## Hira – Protein HIRA in Mus musculus

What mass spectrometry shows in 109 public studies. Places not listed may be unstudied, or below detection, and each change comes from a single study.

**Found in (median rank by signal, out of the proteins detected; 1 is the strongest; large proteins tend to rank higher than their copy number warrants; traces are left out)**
  ovary	no. 1400 of 7900 (1 study)
  small intestine	no. 1700 of 6900 (1 study)
  MIN6 cells	no. 2400 of 8300 (1 study)
  activated CD4+ T cells	no. 2000 of 4600 (2 studies, 1600 to 2300)
  Th17 cells	no. 2300 of 6000 (1 study)
  colon epithelium (Mus musculus with Citrobacter rodentium)	no. 2400 of 6300 (1 study)
  blood progenitor cells	no. 3000 of 8300 (1 study)
  B16-F10 cells	no. 3000 of 7400 (1 study)
  naive CD4+ T cells	no. 2200 of 4200 (2 studies, 2000 to 2500)
  thymus	no. 3100 of 7900 (2 studies, 2000 to 4300)
  testis	no. 3200 of 7800 (2 studies, 1900 to 4600)
  embryo head	no. 3200 of 7400 (1 study)
  B cells	no. 3000 of 6800 (2 studies, 2200 to 3800)
  T cells	no. 3100 of 6800 (2 studies, 2000 to 4200)
  embryonic stem cells	no. 3000 of 6200 (12 studies, middle half 2900 to 3800)
  NSC-34 cells	no. 3000 of 6300 (1 study)
  N9 microglia	no. 3100 of 6300 (1 study)
  anterior presomitic mesoderm	no. 3500 of 7500 (1 study)
  somites	no. 3600 of 7500 (1 study)
  NIH-3T3 cells	no. 3300 of 6200 (2 studies, 3100 to 3500)
  small intestine epithelium	no. 2900 of 4900 (1 study)
  CGR8 cells	no. 3300 of 6000 (1 study)
  CD4+ T cells	no. 3700 of 7100 (5 studies, 3000 to 3900)
  naive CD8+ T cells	no. 3000 of 4700 (2 studies)
  activated B cells	no. 3900 of 7800 (2 studies, 3500 to 4200)
  spleen B cells	no. 3400 of 5900 (2 studies)
  cytotoxic T cells	no. 3700 of 6800 (3 studies, 3500 to 4100)
  colon epithelial cells	no. 3900 of 7300 (2 studies, 3700 to 4000)
  microglia	no. 3900 of 7200 (4 studies, 2200 to 6000)
  CD8+ T cells	no. 3900 of 6900 (8 studies, middle half 3400 to 4200)
  Th2 cells	no. 4000 of 7200 (2 studies, 3600 to 4300)
  posterior presomitic mesoderm	no. 4000 of 7400 (1 study)
  mIMCD3 cells	no. 3500 of 5400 (1 study)
  pancreatic islets	no. 4400 of 8500 (2 studies, 4200 to 4700)
  embryonic fibroblasts	no. 4500 of 8500 (4 studies, 3200 to 6100)
  spinal cord macrophages	no. 4400 of 8400 (1 study)
  retina	no. 3700 of 5900 (2 studies, 2800 to 4700)
  cortex	no. 4000 of 6700 (1 study)
  lung	no. 4600 of 9100 (2 studies, 4500 to 4800)
  Ba/F3 cells	no. 3600 of 5300 (2 studies, 3400 to 3800)
  glomeruli	no. 4900 of 9700 (1 study)
  immortalized bone marrow-derived macrophages	no. 4000 of 6300 (1 study)
  MutuDC cells	no. 4000 of 6400 (1 study)
  bone marrow-derived macrophages	no. 4500 of 7800 (1 study)
  head	no. 3900 of 5800 (1 study)
  pluripotent stem cells	no. 4300 of 7000 (1 study)
  hematopoietic progenitor cells	no. 4300 of 6600 (1 study)
  IMG microglial cells	no. 4700 of 7700 (2 studies, 4400 to 4900)
  ML-1 cells	no. 4500 of 7000 (1 study)
  cortical astrocytes	no. 4300 of 6500 (1 study)
  spermatocytes	no. 4700 of 7000 (1 study)
  podocytes	no. 4800 of 7400 (1 study)
  intestinal epithelial cells	no. 4900 of 7300 (1 study)
  lymph node T cells	no. 4800 of 7000 (1 study)
  spleen	no. 5700 of 8600 (3 studies, 4300 to 6000)
  cortical neurons	no. 5900 of 8600 (1 study)
  striatum	no. 6000 of 8800 (1 study)
  kidney glomerulus	no. 6100 of 8800 (1 study)

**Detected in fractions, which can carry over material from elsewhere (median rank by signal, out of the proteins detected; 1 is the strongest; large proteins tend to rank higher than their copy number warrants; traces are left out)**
  embryonic stem cells, mitotic chromosomes	no. 670 of 3100 (1 study)
  pluripotent stem cells, chromatin	no. 1200 of 5600 (1 study)

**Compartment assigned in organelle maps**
  nucleus, including nuclear pore complex	cortical neurons
  nuclear chromatin	E14TG2a cells
  chromatin	E14TG2a cells

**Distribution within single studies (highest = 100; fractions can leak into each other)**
  fractions of neural stem cells: nucleus 100, whole 21, cytosol 5

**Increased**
  B cells purified from lymph nodes of adult C57BL/6 mice; anti-CD40 + IL-4 (40 h) vs naive: 1.6-fold (n=3)
  EpCAM+ colonic epithelial cells sorted from distal colon of C57BL/6 mice; wild-type C. rodentium-attached cells (6 dpi) vs uninfected: 1.5-fold (n=3)
  EpCAM+ colonic epithelial cells sorted from distal colon of C57BL/6 mice; CRM12 C. rodentium-attached cells (6 dpi) vs uninfected: 1.4-fold (n=3)
  mouse embryonic fibroblasts and early iPSC colonies during reprogramming with Yamanaka factors; CYLD-deficient vs wild-type, day 4 of reprogramming: 2.2-fold (n=3)
  medium conditioned for 24 h by gonadal white adipose tissue adipocytes from high-fat-diet-fed mice; medium from Atg7 knockout adipocytes vs medium from wild type adipocytes, both on high-fat diet: 2.6-fold (n=4)

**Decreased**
  mouse E14Tg2a embryonic stem cells; 2iL to serum/LIF for 1 day vs 2iL: quantified only in 2iL ground state (n=3)
  mouse Hepa1-6 hepatoma cells; 6-AN/Cys@ZIF-8 (24 h) vs untreated: 1.9-fold (n=4)
  macrophages differentiated in culture from mouse Hoxb8 progenitors with M-CSF; LPS (100 ng/ml, 24 h) vs untrained: 1.6-fold (n=4)
  macrophages differentiated in culture from mouse Hoxb8 progenitors with M-CSF; poly(I:C) (10 µg/ml, 24 h) vs untrained: 2.2-fold (n=4)
  cultured primary mouse mast cells; IgE, IL-4 and IL-33 vs untreated: 1.5-fold (n=4)
  right ventricle of mice; Pkp2 conditional knockout vs control: 1.9-fold (n=5)

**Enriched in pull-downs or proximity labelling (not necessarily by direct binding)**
  streptavidin pull-downs from nuclear lysates of mouse TNG-A embryonic stem cells expressing BirA; Ubn1-AVI pull-down vs negative control pull-down: quantified only in Ubn1 bait (n=3)
  streptavidin pull-downs from nuclear lysates of mouse TNG-A embryonic stem cells expressing BirA; Ubn2-AVI pull-down vs negative control pull-down: quantified only in Ubn2 bait (n=3)
  anti-FLAG pull-downs from nuclear lysates of mouse E14 embryonic stem cells grown in serum-LIF for 48 h; Zbtb2-FLAG pull-down vs untagged wild-type control pull-down: quantified only in Zbtb2-FLAG (n=3)
  ChIP pull-downs of crosslinked chromatin from mouse R1E embryonic stem cells; TRF2 ChIP vs IgG ChIP: quantified only in TRF2 ChIP (n=4)
  streptavidin pull-downs from mouse gastruloids expressing a p300 proximity-labelling fusion; biotin-labelled p300 proximity pull-down vs no-biotin control: 10-fold (n=3)
  immunoprecipitates from liver nuclear extracts of mice; anti-PER2 immunoprecipitation vs IgG control, wild-type extract: 160-fold (n=2)
  immunoprecipitates from liver nuclear extracts of mice; anti-PER2 immunoprecipitation from wild-type vs Per1/2 knockout extract: 4.3-fold (n=2)
  ChIP pull-downs of crosslinked chromatin from mouse liver; TRF2 ChIP vs IgG ChIP: quantified only in TRF2 ChIP (n=4)
  streptavidin pull-downs from nuclear lysates of mouse TNG-A embryonic stem cells with BirA; tagged Zbtb2 pull-down vs no-bait control pull-down: quantified only in Zbtb2 bait (n=3)
  streptavidin pull-downs from nuclear lysates of mouse TNG-A embryonic stem cells lacking Zbtb2 and Zbtb25, with BirA; Zbtb2-AVI pull-down vs no-bait control pull-down: quantified only in Zbtb2-AVI (n=3)
  streptavidin pull-downs from nuclear lysates of mouse TNG-A embryonic stem cells with BirA; Zbtb2-HAF pull-down vs no-bait control pull-down, wild-type cells: quantified only in Zbtb2-HAF wild type (n=3)

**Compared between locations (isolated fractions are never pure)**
  mouse neural stem cells; nucleus vs whole cell input: 4.8-fold higher (n=4)
  mouse neural stem cells; nucleus vs cytosol: 19-fold higher (n=4)
  Mus musculus T-cell blasts; TIS vs parental cell lysate: 6.6-fold higher (n=3)

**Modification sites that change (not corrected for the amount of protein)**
  S534 phosphorylation (Q61666): mouse Ba/F3 pro-B cells expressing JAK2; ruxolitinib and EPO vs EPO alone, wild-type JAK2: 2.9-fold higher (n=4)
  S534 phosphorylation (Q61666): ULK1/ULK2 double knockout mouse embryonic fibroblasts; HBSS starvation (1 h) vs fed DMEM, in ULK1-re-expressing cells: 2.8-fold higher (n=5)
  T554 phosphorylation (Q61666): ULK1/ULK2 double knockout mouse embryonic fibroblasts; HBSS starvation (1 h) vs fed DMEM, in ULK1-re-expressing cells: 1.7-fold lower (n=5)